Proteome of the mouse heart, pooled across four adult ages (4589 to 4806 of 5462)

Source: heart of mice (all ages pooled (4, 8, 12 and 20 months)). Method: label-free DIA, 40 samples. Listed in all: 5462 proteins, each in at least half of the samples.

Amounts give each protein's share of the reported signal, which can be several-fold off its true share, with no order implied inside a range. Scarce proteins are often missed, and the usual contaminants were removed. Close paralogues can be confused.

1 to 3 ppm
{"gene name": "Abca9", "accession": "Q8K449", "protein name": "ATP-binding cassette sub-family A member 9"}
{"gene name": "Abhd4", "accession": "Q8VD66", "protein name": "(Lyso)-N-acylphosphatidylethanolamine lipase"}
{"gene name": "Abhd6", "accession": "Q8R2Y0", "protein name": "Monoacylglycerol lipase ABHD6"}
{"gene name": "Actbl2", "accession": "Q8BFZ3", "protein name": "Beta-actin-like protein 2"}
{"gene name": "Adgre5", "accession": "Q9Z0M6", "protein name": "Adhesion G protein-coupled receptor E5"}
{"gene name": "Aebp1", "accession": "Q640N1", "protein name": "Adipocyte enhancer-binding protein 1"}
{"gene name": "Agfg2", "accession": "Q80WC7", "protein name": "Arf-GAP domain and FG repeat-containing protein 2"}
{"gene name": "Akr1c13", "accession": "Q8VC28", "protein name": "Aldo-keto reductase family 1 member C13"}
{"gene name": "Anapc4", "accession": "Q91W96", "protein name": "Anaphase-promoting complex subunit 4"}
{"gene name": "Ankrd28", "accession": "Q505D1", "protein name": "Serine/threonine-protein phosphatase 6 regulatory ankyrin repeat subunit A"}
{"gene name": "Ano6", "accession": "Q6P9J9", "protein name": "Anoctamin-6"}
{"gene name": "Ap3s1", "accession": "Q9DCR2", "protein name": "AP-3 complex subunit sigma-1"}
{"gene name": "Apod", "accession": "P51910", "protein name": "Apolipoprotein D"}
{"gene name": "App", "accession": "P12023", "protein name": "Amyloid-beta precursor protein"}
{"gene name": "Arfrp1", "accession": "Q8BXL7", "protein name": "ADP-ribosylation factor-related protein 1"}
{"gene name": "Arhgap31", "accession": "A6X8Z5", "protein name": "Rho GTPase-activating protein 31"}
{"gene name": "Arhgef10l", "accession": "A2AWP8", "protein name": "Rho guanine nucleotide exchange factor 10-like protein"}
{"gene name": "Armc6", "accession": "Q8BNU0", "protein name": "Armadillo repeat-containing protein 6"}
{"gene name": "Atg101", "accession": "Q9D8Z6", "protein name": "Autophagy-related protein 101"}
{"gene name": "Atp2c1", "accession": "Q80XR2", "protein name": "Calcium-transporting ATPase type 2C member 1"}
{"gene name": "Atp5mc1", "accession": "Q9CR84", "protein name": "ATP synthase F(0) complex subunit C1, mitochondrial"}
{"gene name": "Aup1", "accession": "P70295", "protein name": "Lipid droplet-regulating VLDL assembly factor AUP1"}
{"gene name": "B4galt1", "accession": "P15535", "protein name": "Beta-1,4-galactosyltransferase 1"}
{"gene name": "Bcar1", "accession": "Q61140", "protein name": "Breast cancer anti-estrogen resistance protein 1"}
{"gene name": "Bloc1s3", "accession": "Q5U5M8", "protein name": "Biogenesis of lysosome-related organelles complex 1 subunit 3"}
{"gene name": "Bmp10", "accession": "Q9R229", "protein name": "Bone morphogenetic protein 10"}
{"gene name": "Calcrl", "accession": "Q9R1W5", "protein name": "Calcitonin gene-related peptide type 1 receptor"}
{"gene name": "Casp8", "accession": "O89110", "protein name": "Caspase-8"}
{"gene name": "Ccdc146", "accession": "E9Q9F7", "protein name": "Coiled-coil domain-containing protein 146"}
{"gene name": "Ccdc43", "accession": "Q9CR29", "protein name": "Coiled-coil domain-containing protein 43"}
{"gene name": "Ccdc85c", "accession": "E9Q6B2", "protein name": "Coiled-coil domain-containing protein 85C"}
{"gene name": "Ccdc93", "accession": "Q7TQK5", "protein name": "Coiled-coil domain-containing protein 93"}
{"gene name": "Cdc40", "accession": "Q9DC48", "protein name": "Pre-mRNA-processing factor 17"}
{"gene name": "Cdkn2aip", "accession": "Q8BI72", "protein name": "CDKN2A-interacting protein"}
{"gene name": "Cetn2", "accession": "Q9R1K9", "protein name": "Centrin-2"}
{"gene name": "Clec2d", "accession": "Q91V08", "protein name": "C-type lectin domain family 2 member D"}
{"gene name": "Clip2", "accession": "Q9Z0H8", "protein name": "CAP-Gly domain-containing linker protein 2"}
{"gene name": "Cnot2", "accession": "Q8C5L3", "protein name": "CCR4-NOT transcription complex subunit 2"}
{"gene name": "Coa8", "accession": "Q9CQW7", "protein name": "Cytochrome c oxidase assembly factor 8"}
{"gene name": "Cog2", "accession": "Q921L5", "protein name": "Conserved oligomeric Golgi complex subunit 2"}
{"gene name": "Cog4", "accession": "Q8R1U1", "protein name": "Conserved oligomeric Golgi complex subunit 4"}
{"gene name": "Cog7", "accession": "Q3UM29", "protein name": "Conserved oligomeric Golgi complex subunit 7"}
{"gene name": "Commd10", "accession": "Q8JZY2", "protein name": "COMM domain-containing protein 10"}
{"gene name": "Comp", "accession": "Q9R0G6", "protein name": "Cartilage oligomeric matrix protein"}
{"gene name": "Cpd", "accession": "O89001", "protein name": "Carboxypeptidase D"}
{"gene name": "Cpm", "accession": "Q80V42", "protein name": "Carboxypeptidase M"}
{"gene name": "Cpsf2", "accession": "O35218", "protein name": "Cleavage and polyadenylation specificity factor subunit 2"}
{"gene name": "Crp", "accession": "P14847", "protein name": "C-reactive protein"}
{"gene name": "Csk", "accession": "P41241", "protein name": "Tyrosine-protein kinase CSK"}
{"gene name": "Cstf1", "accession": "Q99LC2", "protein name": "Cleavage stimulation factor subunit 1"}
{"gene name": "Cstf3", "accession": "Q99LI7", "protein name": "Cleavage stimulation factor subunit 3"}
{"gene name": "Cul4b", "accession": "A2A432", "protein name": "Cullin-4B"}
{"gene name": "Cyp2u1", "accession": "Q9CX98", "protein name": "Cytochrome P450 2U1"}
{"gene name": "Daglb", "accession": "Q91WC9", "protein name": "Diacylglycerol lipase-beta"}
{"gene name": "Dennd10", "accession": "Q9D8N2", "protein name": "DENN domain-containing protein 10"}
{"gene name": "Dhx16", "accession": "G3X8X0", "protein name": "RNA helicase"}
{"gene name": "Dhx29", "accession": "Q6PGC1", "protein name": "ATP-dependent RNA helicase DHX29"}
{"gene name": "Diaph1", "accession": "O08808", "protein name": "Protein diaphanous homolog 1"}
{"gene name": "Dis3l2", "accession": "Q8CI75", "protein name": "DIS3-like exonuclease 2"}
{"gene name": "Dnajc2", "accession": "P54103", "protein name": "DnaJ homolog subfamily C member 2"}
{"gene name": "Dock6", "accession": "Q8VDR9", "protein name": "Dedicator of cytokinesis protein 6"}
{"gene name": "Dpysl5", "accession": "Q9EQF6", "protein name": "Dihydropyrimidinase-related protein 5"}
{"gene name": "Dus3l", "accession": "Q91XI1", "protein name": "tRNA-dihydrouridine(47) synthase [NAD(P)(+)]-like"}
{"gene name": "Eif1a", "accession": "Q60872", "protein name": "Eukaryotic translation initiation factor 1A"}
{"gene name": "Eif4g3", "accession": "Q80XI3", "protein name": "Eukaryotic translation initiation factor 4 gamma 3"}
{"gene name": "Elp2", "accession": "Q91WG4", "protein name": "Elongator complex protein 2"}
{"gene name": "Emc9", "accession": "Q9DB76", "protein name": "ER membrane protein complex subunit 9"}
{"gene name": "Esrp2", "accession": "Q8K0G8", "protein name": "Epithelial splicing regulatory protein 2"}
{"gene name": "Eva1b", "accession": "Q8K2Y3", "protein name": "Protein eva-1 homolog B"}
{"gene name": "Exoc2", "accession": "Q9D4H1", "protein name": "Exocyst complex component 2"}
{"gene name": "Exoc3", "accession": "Q6KAR6", "protein name": "Exocyst complex component 3"}
{"gene name": "Exosc4", "accession": "Q921I9", "protein name": "Exosome complex component RRP41"}
{"gene name": "Fads3", "accession": "Q9JJE7", "protein name": "Fatty acid desaturase 3"}
{"gene name": "Fam114a1", "accession": "Q9D281", "protein name": "Protein Noxp20"}
{"gene name": "Fbxl20", "accession": "Q9CZV8", "protein name": "F-box/LRR-repeat protein 20"}
{"gene name": "Fbxo21", "accession": "Q8VDH1", "protein name": "F-box only protein 21"}
{"gene name": "Fmnl1", "accession": "Q9JL26", "protein name": "Formin-like protein 1"}
{"gene name": "Ghdc", "accession": "Q99J23", "protein name": "GH3 domain-containing protein"}
{"gene name": "Gnai1", "accession": "B2RSH2", "protein name": "Guanine nucleotide-binding protein G(i) subunit alpha-1"}
{"gene name": "Golim4", "accession": "Q8BXA1", "protein name": "Golgi integral membrane protein 4"}
{"gene name": "Gp5", "accession": "O08742", "protein name": "Platelet glycoprotein V"}
{"gene name": "Gpx8", "accession": "Q9D7B7", "protein name": "Probable glutathione peroxidase 8"}
{"gene name": "Gtf2f1", "accession": "Q3THK3", "protein name": "General transcription factor IIF subunit 1"}
{"gene name": "Gusb", "accession": "P12265", "protein name": "Beta-glucuronidase"}
{"gene name": "Hat1", "accession": "Q8BY71", "protein name": "Histone acetyltransferase type B catalytic subunit"}
{"gene name": "Hcls1", "accession": "P49710", "protein name": "Hematopoietic lineage cell-specific protein"}
{"gene name": "Hfe", "accession": "P70387", "protein name": "Hereditary hemochromatosis protein homolog"}
{"gene name": "Hgsnat", "accession": "Q3UDW8", "protein name": "Heparan-alpha-glucosaminide N-acetyltransferase"}
{"gene name": "Homer3", "accession": "Q99JP6", "protein name": "Homer protein homolog 3"}
{"gene name": "Ighv1-82", "accession": "A0A0B4J1J7", "protein name": "Immunoglobulin heavy variable 1-82"}
{"gene name": "Igkv6-20", "accession": "A0A0G2JEI6", "protein name": "Immunoglobulin kappa chain variable 6-29"}
{"gene name": "Igkv8-19", "accession": "A0A140T8M4", "protein name": "Immunoglobulin kappa variable 8-19"}
{"gene name": "Ik", "accession": "Q9Z1M8", "protein name": "Protein Red"}
{"gene name": "Inpp4b", "accession": "Q6P1Y8", "protein name": "Type II inositol 3,4-bisphosphate 4-phosphatase"}
{"gene name": "Itga8", "accession": "A2ARA8", "protein name": "Integrin alpha-8"}
{"gene name": "Jam3", "accession": "Q9D8B7", "protein name": "Junctional adhesion molecule C"}
{"gene name": "Jmjd6", "accession": "Q9ERI5", "protein name": "Bifunctional arginine demethylase and lysyl-hydroxylase JMJD6"}
{"gene name": "Kcnj5", "accession": "P48545", "protein name": "G protein-activated inward rectifier potassium channel 4"}
{"gene name": "Kif21a", "accession": "Q9QXL2", "protein name": "Kinesin-like protein KIF21A"}
{"gene name": "Kremen1", "accession": "Q99N43", "protein name": "Kremen protein 1"}
{"gene name": "Letmd1", "accession": "Q924L1", "protein name": "LETM1 domain-containing protein 1"}
{"gene name": "Llgl2", "accession": "Q3TJ91", "protein name": "LLGL scribble cell polarity complex component 2"}
{"gene name": "Lmbrd1", "accession": "Q8K0B2", "protein name": "Lysosomal cobalamin transport escort protein LMBD1"}
{"gene name": "Maged1", "accession": "Q9QYH6", "protein name": "Melanoma-associated antigen D1"}
{"gene name": "Maged2", "accession": "Q9ER67", "protein name": "MAGE family member D2"}
{"gene name": "Map6", "accession": "Q7TSJ2", "protein name": "Microtubule-associated protein 6"}
{"gene name": "Mcrip1", "accession": "Q3UGS4", "protein name": "Mapk-regulated corepressor-interacting protein 1"}
{"gene name": "Mdc1", "accession": "Q5PSV9", "protein name": "Mediator of DNA damage checkpoint protein 1"}
{"gene name": "Mon2", "accession": "Q80TL7", "protein name": "Protein MON2 homolog"}
{"gene name": "Morf4l1", "accession": "P60762", "protein name": "Mortality factor 4-like protein 1"}
{"gene name": "Mpp4", "accession": "Q6P7F1", "protein name": "MAGUK p55 subfamily member 4"}
{"gene name": "Mpv17l2", "accession": "Q8VIK2", "protein name": "Mpv17-like protein 2"}
{"gene name": "Mrs2", "accession": "Q5NCE8", "protein name": "Magnesium transporter MRS2 homolog, mitochondrial"}
{"gene name": "Mtpap", "accession": "Q9D0D3", "protein name": "Poly(A) RNA polymerase, mitochondrial"}
{"gene name": "Mtrf1", "accession": "Q8K126", "protein name": "Peptide chain release factor 1, mitochondrial"}
{"gene name": "Mxra7", "accession": "Q9CZH7", "protein name": "Matrix-remodeling-associated protein 7"}
{"gene name": "Naa30", "accession": "Q8CES0", "protein name": "N-alpha-acetyltransferase 30"}
{"gene name": "Naglu", "accession": "O88325", "protein name": "Alpha-N-acetylglucosaminidase"}
{"gene name": "Nck2", "accession": "O55033", "protein name": "Cytoplasmic protein NCK2"}
{"gene name": "Ndrg4", "accession": "Q8BTG7", "protein name": "Protein NDRG4"}
{"gene name": "Nfkb1", "accession": "P25799", "protein name": "Nuclear factor NF-kappa-B p105 subunit"}
{"gene name": "Nhlrc3", "accession": "Q8CCH2", "protein name": "NHL repeat-containing protein 3"}
{"gene name": "Nmral1", "accession": "Q8K2T1", "protein name": "NmrA-like family domain-containing protein 1"}
{"gene name": "Npl", "accession": "Q9DCJ9", "protein name": "N-acetylneuraminate lyase"}
{"gene name": "Nt5dc2", "accession": "A0A2I3BR81", "protein name": "5'-nucleotidase domain-containing 2"}
{"gene name": "Nubp2", "accession": "Q9R061", "protein name": "Cytosolic Fe-S cluster assembly factor NUBP2"}
{"gene name": "Nudt18", "accession": "Q3U2V3", "protein name": "8-oxo-dGDP phosphatase NUDT18"}
{"gene name": "Nup107", "accession": "Q8BH74", "protein name": "Nuclear pore complex protein Nup107"}
{"gene name": "Nup37", "accession": "Q9CWU9", "protein name": "Nucleoporin Nup37"}
{"gene name": "Nup43", "accession": "P59235", "protein name": "Nucleoporin Nup43"}
{"gene name": "Orm2", "accession": "P07361", "protein name": "Alpha-1-acid glycoprotein 2"}
{"gene name": "Pacs2", "accession": "Q3V3Q7", "protein name": "Phosphofurin acidic cluster sorting protein 2"}
{"gene name": "Pak3", "accession": "Q61036", "protein name": "Serine/threonine-protein kinase PAK 3"}
{"gene name": "Paqr4", "accession": "Q9JJE4", "protein name": "Progestin and adipoQ receptor family member 4"}
{"gene name": "Parp10", "accession": "Q8CIE4", "protein name": "Protein mono-ADP-ribosyltransferase PARP10"}
{"gene name": "Parp12", "accession": "Q8BZ20", "protein name": "Protein mono-ADP-ribosyltransferase PARP12"}
{"gene name": "Pcbp4", "accession": "P57724", "protein name": "Poly(rC)-binding protein 4"}
{"gene name": "Pcolce", "accession": "Q61398", "protein name": "Procollagen C-endopeptidase enhancer 1"}
{"gene name": "Pcyox1l", "accession": "Q8C7K6", "protein name": "Prenylcysteine oxidase 1-like"}
{"gene name": "Pdgfrb", "accession": "P05622", "protein name": "Platelet-derived growth factor receptor beta"}
{"gene name": "Pdxp", "accession": "P60487", "protein name": "Chronophin"}
{"gene name": "Pex11g", "accession": "Q6P6M5", "protein name": "Peroxisomal membrane protein 11C"}
{"gene name": "Pgap1", "accession": "Q3UUQ7", "protein name": "GPI inositol-deacylase"}
{"gene name": "Pglyrp2", "accession": "Q8VCS0", "protein name": "N-acetylmuramoyl-L-alanine amidase"}
{"gene name": "Pik3c3", "accession": "Q6PF93", "protein name": "Phosphatidylinositol 3-kinase catalytic subunit type 3"}
{"gene name": "Pik3ca", "accession": "P42337", "protein name": "Phosphatidylinositol 4,5-bisphosphate 3-kinase catalytic subunit alpha isoform"}
{"gene name": "Pkp4", "accession": "Q68FH0", "protein name": "Plakophilin-4"}
{"gene name": "Plcg2", "accession": "Q8CIH5", "protein name": "1-phosphatidylinositol 4,5-bisphosphate phosphodiesterase gamma-2"}
{"gene name": "Plcl1", "accession": "Q3USB7", "protein name": "Inactive phospholipase C-like protein 1"}
{"gene name": "Plekho2", "accession": "Q8K124", "protein name": "Pleckstrin homology domain-containing family O member 2"}
{"gene name": "Plin1", "accession": "Q8CGN5", "protein name": "Perilipin-1"}
{"gene name": "Plscr4", "accession": "P58196", "protein name": "Phospholipid scramblase 4"}
{"gene name": "Plxnb1", "accession": "Q8CJH3", "protein name": "Plexin-B1"}
{"gene name": "Polr2a", "accession": "P08775", "protein name": "DNA-directed RNA polymerase II subunit RPB1"}
{"gene name": "Polr2g", "accession": "P62488", "protein name": "DNA-directed RNA polymerase II subunit RPB7"}
{"gene name": "Ppp4r1", "accession": "Q8K2V1", "protein name": "Serine/threonine-protein phosphatase 4 regulatory subunit 1"}
{"gene name": "Ppp4r2", "accession": "Q0VGB7", "protein name": "Serine/threonine-protein phosphatase 4 regulatory subunit 2"}
{"gene name": "Prmt3", "accession": "Q922H1", "protein name": "Protein arginine N-methyltransferase 3"}
{"gene name": "Procr", "accession": "Q64695", "protein name": "Endothelial protein C receptor"}
{"gene name": "Ptpn3", "accession": "A2ALK8", "protein name": "Tyrosine-protein phosphatase non-receptor type 3"}
{"gene name": "Rab9a", "accession": "Q9R0M6", "protein name": "Ras-related protein Rab-9A"}
{"gene name": "Rabep2", "accession": "Q91WG2", "protein name": "Rab GTPase-binding effector protein 2"}
{"gene name": "Rbck1", "accession": "Q9WUB0", "protein name": "RanBP-type and C3HC4-type zinc finger-containing protein 1"}
{"gene name": "Rbks", "accession": "Q8R1Q9", "protein name": "Ribokinase"}
{"gene name": "Rchy1", "accession": "Q9CR50", "protein name": "RING finger and CHY zinc finger domain-containing protein 1"}
{"gene name": "Rgcc", "accession": "Q9DBX1", "protein name": "Regulator of cell cycle RGCC"}
{"gene name": "Rgl2", "accession": "Q61193", "protein name": "Ral guanine nucleotide dissociation stimulator-like 2"}
{"gene name": "Ric8a", "accession": "Q3TIR3", "protein name": "Chaperone Ric-8A"}
{"gene name": "Rit1", "accession": "P70426", "protein name": "GTP-binding protein Rit1"}
{"gene name": "Rnf170", "accession": "Q8CBG9", "protein name": "E3 ubiquitin-protein ligase RNF170"}
{"gene name": "Rpp25l", "accession": "Q99JH1", "protein name": "Ribonuclease P protein subunit p25-like protein"}
{"gene name": "Rpusd3", "accession": "Q14AI6", "protein name": "Mitochondrial mRNA pseudouridine synthase Rpusd3"}
{"gene name": "Rpusd4", "accession": "Q9CWX4", "protein name": "Pseudouridylate synthase RPUSD4, mitochondrial"}
{"gene name": "Rsc1a1", "accession": "Q9ER99", "protein name": "Regulatory solute carrier protein family 1 member 1"}
{"gene name": "Rwdd4", "accession": "Q9CPR1", "protein name": "RWD domain-containing protein 4"}
{"gene name": "Rxrg", "accession": "P28705", "protein name": "Retinoic acid receptor RXR-gamma"}
{"gene name": "Safb2", "accession": "Q80YR5", "protein name": "Scaffold attachment factor B2"}
{"gene name": "Sf3a2", "accession": "Q62203", "protein name": "Splicing factor 3A subunit 2"}
{"gene name": "Sgce", "accession": "O70258", "protein name": "Epsilon-sarcoglycan"}
{"gene name": "Sh3bp1", "accession": "P55194", "protein name": "SH3 domain-binding protein 1"}
{"gene name": "Shoc2", "accession": "O88520", "protein name": "Leucine-rich repeat protein SHOC-2"}
{"gene name": "Slc11a2", "accession": "P49282", "protein name": "Natural resistance-associated macrophage protein 2"}
{"gene name": "Slc22a3", "accession": "Q9WTW5", "protein name": "Solute carrier family 22 member 3"}
{"gene name": "Slc2a3", "accession": "P32037", "protein name": "Solute carrier family 2, facilitated glucose transporter member 3"}
{"gene name": "Slc39a7", "accession": "Q31125", "protein name": "Zinc transporter SLC39A7"}
{"gene name": "Slc41a3", "accession": "Q921R8", "protein name": "Solute carrier family 41 member 3"}
{"gene name": "Slc8a2", "accession": "Q8K596", "protein name": "Sodium/calcium exchanger 2"}
{"gene name": "Smarca4", "accession": "Q3TKT4", "protein name": "SWI/SNF-related matrix-associated actin-dependent regulator of chromatin subfamily A member 4"}
{"gene name": "Smchd1", "accession": "Q6P5D8", "protein name": "Structural maintenance of chromosomes flexible hinge domain-containing protein 1"}
{"gene name": "Smurf2", "accession": "A2A5Z6", "protein name": "E3 ubiquitin-protein ligase SMURF2"}
{"gene name": "Srgap2", "accession": "Q91Z67", "protein name": "SLIT-ROBO Rho GTPase-activating protein 2"}
{"gene name": "Stat6", "accession": "P52633", "protein name": "Signal transducer and transcription activator 6"}
{"gene name": "Susd2", "accession": "Q9DBX3", "protein name": "Sushi domain-containing protein 2"}
{"gene name": "Tbc1d17", "accession": "Q8BYH7", "protein name": "TBC1 domain family member 17"}
{"gene name": "Tcea3", "accession": "P23881", "protein name": "Transcription elongation factor A protein 3"}
{"gene name": "Tex2", "accession": "Q6ZPJ0", "protein name": "Testis-expressed protein 2"}
{"gene name": "Tmem129", "accession": "Q8K304", "protein name": "E3 ubiquitin-protein ligase TM129"}
{"gene name": "Tmem63a", "accession": "Q91YT8", "protein name": "Mechanosensitive cation channel TMEM63A"}
{"gene name": "Tmtc3", "accession": "Q8BRH0", "protein name": "Protein O-mannosyl-transferase TMTC3"}
{"gene name": "Tmub1", "accession": "Q9JMG3", "protein name": "Transmembrane and ubiquitin-like domain-containing protein 1"}
{"gene name": "Tnip1", "accession": "Q9WUU8", "protein name": "TNFAIP3-interacting protein 1"}
{"gene name": "Tnrc6b", "accession": "Q8BKI2", "protein name": "Trinucleotide repeat-containing gene 6B protein"}
{"gene name": "Tor3a", "accession": "Q9ER38", "protein name": "Torsin-3A"}
{"gene name": "Tp53bp1", "accession": "P70399", "protein name": "TP53-binding protein 1"}
{"gene name": "Tradd", "accession": "Q3U0V2", "protein name": "Tumor necrosis factor receptor type 1-associated DEATH domain protein"}
{"gene name": "Trak2", "accession": "Q6P9N8", "protein name": "Trafficking protein, kinesin-binding 2"}
{"gene name": "Tspan15", "accession": "F7BWT7", "protein name": "Tetraspanin-15"}
{"gene name": "Ube2j1", "accession": "Q9JJZ4", "protein name": "Ubiquitin-conjugating enzyme E2 J1"}
{"gene name": "Ubxn2a", "accession": "Q99KJ0", "protein name": "UBX domain-containing protein 2A"}
{"gene name": "Upp1", "accession": "P52624", "protein name": "Uridine phosphorylase 1"}
{"gene name": "Vac14", "accession": "Q80WQ2", "protein name": "Protein VAC14 homolog"}
{"gene name": "Vps26c", "accession": "O35075", "protein name": "Vacuolar protein sorting-associated protein 26C"}
{"gene name": "Vps41", "accession": "Q5KU39", "protein name": "Vacuolar protein sorting-associated protein 41 homolog"}
{"gene name": "Washc1", "accession": "Q8VDD8", "protein name": "WASH complex subunit 1"}
{"gene name": "Wdcp", "accession": "Q6NV72", "protein name": "WD repeat and coiled-coil-containing protein"}
{"gene name": "Zc3h14", "accession": "Q8BJ05", "protein name": "Zinc finger CCCH domain-containing protein 14"}
{"gene name": "Znf330", "accession": "Q922H9", "protein name": "Zinc finger protein 330"}
{"gene name": "Znf598", "accession": "Q80YR4", "protein name": "E3 ubiquitin-protein ligase ZNF598"}